Title: Chlorocebus sabaeus FDFT1 Farnesyl-diphosphate farnesyltransferase 1

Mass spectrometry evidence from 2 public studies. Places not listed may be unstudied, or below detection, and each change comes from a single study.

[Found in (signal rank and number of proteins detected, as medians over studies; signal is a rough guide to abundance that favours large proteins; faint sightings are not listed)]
COS-7 cells | rank 2200 of 7900 (1 study)
Vero E6 cells | rank 3700 of 6100 (1 study)

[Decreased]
Vero E6 African green monkey kidney cells; SARS-CoV-2 infection (24 h) vs mock: 1.9-fold (n=3)